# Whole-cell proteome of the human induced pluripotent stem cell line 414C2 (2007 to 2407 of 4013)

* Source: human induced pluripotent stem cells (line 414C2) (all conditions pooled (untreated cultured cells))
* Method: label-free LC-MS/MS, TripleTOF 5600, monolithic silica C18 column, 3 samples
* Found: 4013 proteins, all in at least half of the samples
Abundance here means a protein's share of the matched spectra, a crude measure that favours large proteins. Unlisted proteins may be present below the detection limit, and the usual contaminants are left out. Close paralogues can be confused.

SELENOH: 100 ppm; GAR1: 100 ppm; NUDT16L1: 100 ppm; DNPEP: 100 ppm; CDKN2AIPNL: 100 ppm; THOC1: 100 ppm; WASHC2C: 100 ppm; HEXA: 100 ppm; CASP3: 100 ppm; EPS15L1: 100 ppm; BTAF1: 100 ppm; UBE2E1: 100 ppm; IFT27: 100 ppm; PPP2R5E: 100 ppm; ACY1: 100 ppm; OTUD6B: 100 ppm; PALM2AKAP2: 100 ppm; POLR3A: 100 ppm; XRCC1: 100 ppm; ITSN1: 100 ppm; SEC24A: 99 ppm; NDUFAF2: 99 ppm; FAM162A: 99 ppm; CUL5: 99 ppm; HIBADH: 99 ppm.
MYO18A: 99 ppm; PRKACA: 99 ppm; UBE4B: 99 ppm; MORF4L1: 99 ppm; KRR1: 98 ppm; SEC11A: 98 ppm; DIABLO: 98 ppm; M6PR: 98 ppm; GJA1: 98 ppm; PTPRF: 98 ppm; FAU: 98 ppm; DHTKD1: 98 ppm; AACS: 98 ppm; MAPK14: 98 ppm; PFN2: 98 ppm; RTN3: 98 ppm; SGPL1: 98 ppm; LSM3: 97 ppm; KDM3A: 97 ppm; GTF2E1: 97 ppm; LAMTOR5: 97 ppm; PSPH: 97 ppm; PNO1: 97 ppm; ARMC8: 97 ppm; ACOT13: 97 ppm.
GLA: 97 ppm; ABHD10: 97 ppm; PHIP: 97 ppm; UBQLN4: 97 ppm; NCSTN: 97 ppm; BRAT1: 97 ppm; EPN1: 96 ppm; HDHD2: 96 ppm; MRPL41: 96 ppm; ATP5MK: 96 ppm; EHMT1: 96 ppm; PPAN: 96 ppm; THY1: 96 ppm; ZNF217: 96 ppm; FSTL1: 96 ppm; COPS7B: 96 ppm; ATP13A1: 95 ppm; RBM34: 95 ppm; NIBAN2: 95 ppm; TRIM2: 95 ppm, detected in 2 of 3; PDCD4: 94 ppm; RBM42: 94 ppm; POLR1E: 94 ppm; PFDN1: 94 ppm; RBPJ: 94 ppm.
TIMM8B: 94 ppm; RNF40: 94 ppm; STRN4: 94 ppm; ATF7IP: 94 ppm; TTK: 94 ppm; RBM27: 94 ppm; WAPL: 94 ppm; SNRPC: 94 ppm; PDPR: 94 ppm; MACROD1: 94 ppm; CDK5RAP3: 94 ppm; ELOA: 94 ppm; CFDP1: 94 ppm; SORD: 93 ppm; GPX4: 93 ppm; PHF3: 93 ppm; PHPT1: 93 ppm; KIF20A: 93 ppm; INTS1: 93 ppm; NIF3L1: 93 ppm; RAB3D: 93 ppm; SEPTIN10: 93 ppm; ORC5: 93 ppm; NOP9: 93 ppm; CD276: 92 ppm.
UBE2V2: 92 ppm; DCUN1D1: 92 ppm; POLR2G: 92 ppm; SPC24: 92 ppm; ROCK2: 92 ppm; BCAP31: 92 ppm; EXOC7: 92 ppm; ERMP1: 91 ppm; PTGIS: 91 ppm; NT5C: 91 ppm; CNPY3: 91 ppm; EPB41: 91 ppm; TXLNA: 91 ppm; ZNF207: 91 ppm; MOB1A: 91 ppm; PTK2: 91 ppm; ERGIC1: 91 ppm; PXDN: 91 ppm; THOC3: 91 ppm; CHCHD3: 91 ppm; TMEM97: 91 ppm; ERLIN1: 91 ppm; MYCBP: 91 ppm; RPP30: 91 ppm; TRNT1: 91 ppm.
ATP5ME: 90 ppm; GCDH: 90 ppm; EIF4G3: 90 ppm; RAI14: 90 ppm; FAHD2A: 90 ppm; RANBP3: 90 ppm; ZNF687: 90 ppm; TXLNG: 89 ppm; UHRF1: 89 ppm; QRICH1: 89 ppm; LSM4: 89 ppm; PDLIM5: 89 ppm; ARL1: 89 ppm; FIS1: 89 ppm; TFG: 89 ppm; CAB39: 89 ppm; CTSV: 89 ppm; PLBD2: 89 ppm; REXO2: 89 ppm; ADK: 89 ppm; ARMCX2: 89 ppm; CLASP2: 89 ppm; NOL10: 89 ppm; MAD1L1: 88 ppm; POTEF: 88 ppm.
LAMP2: 88 ppm; CTCF: 88 ppm; ZC3HAV1: 88 ppm; DCAF13: 88 ppm; VIRMA: 88 ppm; AKAP8L: 88 ppm; HMOX2: 88 ppm; EIF1: 88 ppm; LANCL2: 87 ppm; MRPL4: 87 ppm; NDUFB10: 87 ppm; CTH: 87 ppm; WTAP: 87 ppm; DDX56: 87 ppm; AATF: 87 ppm; TST: 87 ppm; MRPL44: 87 ppm; LPP: 87 ppm; ARID3A: 86 ppm; GRPEL1: 86 ppm; SPAG9: 86 ppm; CFAP20: 86 ppm; GOLGA2: 86 ppm; POLR2H: 86 ppm; PPIL3: 86 ppm.
ARFIP1: 86 ppm; PEA15: 86 ppm; UFD1: 86 ppm; INS: 86 ppm; RPP40: 86 ppm; TMTC3: 86 ppm; DOCK7: 86 ppm, detected in 2 of 3; KDM5B: 86 ppm; MRPL28: 85 ppm; AURKB: 85 ppm; UNG: 85 ppm; UTP4: 85 ppm; FAF1: 85 ppm; TUBA4A: 85 ppm; SNRPF: 85 ppm; YES1: 85 ppm; OCIAD2: 85 ppm; SETD3: 85 ppm; NOSIP: 85 ppm; HDHD5: 85 ppm; COLGALT1: 85 ppm; FAM3C: 85 ppm; CLU: 85 ppm; UCK2: 84 ppm; SPINDOC: 84 ppm.
CNOT7: 84 ppm; ZMYM4: 83 ppm; NUP58: 83 ppm; LARS2: 83 ppm; ZC3H11A: 83 ppm; GBF1: 83 ppm; ISOC1: 83 ppm; UFM1: 83 ppm; EIF2B1: 83 ppm; DDRGK1: 83 ppm; GAPVD1: 83 ppm; PFDN2: 83 ppm; GM2A: 83 ppm; PCID2: 83 ppm; LIN28B: 83 ppm; EIF4E2: 83 ppm; AK3: 83 ppm; MAGED1: 82 ppm; TP53I11: 82 ppm; UBXN1: 82 ppm; NUF2: 82 ppm; ERCC6L: 82 ppm; YTHDC1: 82 ppm; BID: 82 ppm; RAP1GDS1: 82 ppm.
DBT: 82 ppm; CCDC12: 81 ppm; GNL2: 81 ppm; HGH1: 81 ppm; GNA13: 81 ppm; ENSA: 81 ppm; LUC7L: 81 ppm; ARMC1: 81 ppm; GTF3C2: 81 ppm; INPPL1: 81 ppm; PPIG: 81 ppm; PLS1: 81 ppm; UQCRQ: 81 ppm; RRAS2: 81 ppm; SSR1: 81 ppm; GRIPAP1: 81 ppm; UTP3: 80 ppm; TERF1: 80 ppm; ARFGAP2: 80 ppm; MIA3: 80 ppm; TRMT6: 80 ppm; RASA1: 80 ppm; PELO: 80 ppm; PPOX: 80 ppm; TK1: 80 ppm.
NRBP1: 80 ppm; LAMA5: 80 ppm; SPTLC2: 80 ppm; TSG101: 80 ppm; FHL2: 80 ppm; TACO1: 80 ppm; STX8: 80 ppm; NCDN: 79 ppm, detected in 2 of 3; EXOC1: 79 ppm; HNRNPH2: 79 ppm; CDCA8: 79 ppm; DCXR: 79 ppm; POU2F1: 79 ppm; BACC1: 78 ppm; KDM5C: 78 ppm; CRNKL1: 78 ppm; SDF4: 78 ppm; ERG28: 78 ppm; MRPS23: 78 ppm; ATP6V1G1: 78 ppm; TNPO2: 78 ppm; MED15: 78 ppm; RNASEH2B: 78 ppm; PPP1CC: 78 ppm; GYS1: 78 ppm.
FAH: 78 ppm; CTSA: 78 ppm; TFIP11: 78 ppm, detected in 2 of 3; NVL: 78 ppm; NDC80: 77 ppm; MFAP1: 77 ppm; RRM2: 77 ppm; SAFB2: 77 ppm; CDC40: 77 ppm; MRPS6: 77 ppm; CDC123: 77 ppm; PSMG2: 77 ppm; ANXA4: 77 ppm; CCS: 76 ppm; FGF2: 76 ppm; ARPP19: 76 ppm; METTL3: 76 ppm; DNAJC13: 76 ppm; PTPN1: 76 ppm; MAPRE2: 76 ppm; COL18A1: 76 ppm; PAPSS2: 75 ppm; ATP1B1: 75 ppm; LSM1: 75 ppm; BOD1L1: 75 ppm.
ARPC5: 75 ppm; WNK1: 75 ppm; ARPC5L: 75 ppm; DCTN4: 75 ppm; SLC25A6: 75 ppm; HINT2: 75 ppm; CARMIL1: 74 ppm; POLR2D: 74 ppm; CAPN2: 74 ppm; ZC3HC1: 74 ppm, detected in 2 of 3; LIMA1: 74 ppm; ZC3H18: 74 ppm; BAX: 74 ppm; PRKAR2B: 74 ppm; MIPEP: 74 ppm; CBL: 74 ppm; RHEB: 74 ppm; PDE12: 74 ppm; METTL16: 74 ppm; PRPSAP1: 74 ppm; MTHFD2: 74 ppm; SLC7A5: 74 ppm; UBR7: 74 ppm; SH3BGRL3: 74 ppm; PAM16: 74 ppm.
CDK9: 74 ppm; HEBP1: 73 ppm; AGRN: 73 ppm; GLUL: 73 ppm; UBE2D1: 73 ppm; MRPL17: 73 ppm; RAB9A: 73 ppm; CPD: 73 ppm; BLVRB: 73 ppm; WDR48: 73 ppm; MRPL15: 73 ppm; STXBP2: 73 ppm; ACAD8: 73 ppm; COX17: 72 ppm; RMDN1: 72 ppm; INTS2: 72 ppm; NAGA: 72 ppm; DNPH1: 72 ppm; NUDT1: 72 ppm; RBM3: 72 ppm; RNF2: 72 ppm; CHAF1A: 72 ppm; GABPA: 72 ppm; MGST3: 72 ppm; RRP7A: 72 ppm.
SPIN1: 72 ppm; POLR3C: 72 ppm; PPP3CA: 72 ppm; DECR1: 72 ppm; STAU2: 71 ppm; STT3B: 71 ppm; BCKDHA: 71 ppm; FAM118B: 71 ppm; DHX37: 71 ppm; SPINT1: 71 ppm; MRPL37: 71 ppm; ARHGEF7: 71 ppm; MIOS: 71 ppm; DCUN1D5: 71 ppm; TIMM9: 71 ppm; YME1L1: 71 ppm; AK1: 71 ppm; SH3GLB2: 71 ppm; PRXL2A: 71 ppm; GAK: 71 ppm; SREK1: 71 ppm; DRG2: 71 ppm; KIF23: 71 ppm; PPIH: 70 ppm; POMP: 70 ppm.
CZIB: 70 ppm; HACL1: 70 ppm; CIT: 70 ppm; MPDU1: 70 ppm; AARSD1: 70 ppm; EXOSC4: 70 ppm; IRGQ: 69 ppm; NGDN: 69 ppm, detected in 2 of 3; ATRAID: 69 ppm, detected in 2 of 3; CHEK1: 69 ppm; AIDA: 69 ppm; HDGFL3: 69 ppm; STOM: 69 ppm; SMN1: 69 ppm; NDUFS8: 69 ppm; SEC61B: 69 ppm; ENY2: 69 ppm; SDCBP: 69 ppm; SCCPDH: 69 ppm; DDAH1: 69 ppm; EPB41L5: 69 ppm; RIMOC1: 69 ppm; COIL: 69 ppm; PRPF38B: 69 ppm; VPS45: 69 ppm.
TMEM205: 69 ppm.